## PF3D7_0727400 – Proteasome subunit alpha type, Plasmodium falciparum

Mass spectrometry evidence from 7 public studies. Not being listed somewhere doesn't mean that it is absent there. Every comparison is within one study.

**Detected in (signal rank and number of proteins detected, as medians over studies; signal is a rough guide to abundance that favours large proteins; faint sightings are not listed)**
- stage V gametocytes | #150 of 2300 (1 study)
- asexual blood stage (Plasmodium falciparum with Homo sapiens) | #270 of 5900 (1 study)
- cultured cells | #400 of 3800 (2 studies, 370 to 430)
- cultured cells (Plasmodium falciparum with Homo sapiens) | #330 of 2500 (1 study)
- gametocytes | #1100 of 4300 (1 study)

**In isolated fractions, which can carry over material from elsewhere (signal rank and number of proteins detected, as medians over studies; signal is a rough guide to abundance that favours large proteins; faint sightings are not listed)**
- gametocytes, 25-35% sucrose fraction | #320 of 1600 (1 study)
- gametocytes, 45-60% sucrose fraction | #440 of 1700 (1 study)
- gametocytes, 35-45% sucrose fraction | #460 of 1700 (1 study)

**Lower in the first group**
- GID2 knockout vs wild type [Plasmodium falciparum parasites in cultured human red blood cells, whole cell lysate]: 1.7x (n=5)

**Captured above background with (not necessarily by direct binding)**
- PfAP2-P-3HA pull-down vs control pull-down [anti-HA immunoprecipitates from Plasmodium falciparum DiCre clone II3 parasites in human erythrocytes at 16 h post-invasion]: quantified only in PfAP2-P-3HA IP (n=3)